== carnitine O-palmitoyltransferase (CPT1A) in Equus caballus [A0A3Q2H894] ==

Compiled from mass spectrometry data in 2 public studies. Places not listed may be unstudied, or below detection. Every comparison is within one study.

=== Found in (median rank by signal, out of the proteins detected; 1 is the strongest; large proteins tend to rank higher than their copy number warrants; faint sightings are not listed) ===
- myofibroblasts: #1300 of 3200 (1 study)
- superficial digital flexor tendon: #2800 of 4600 (1 study)
- deep digital flexor tendon: #2600 of 3900 (1 study)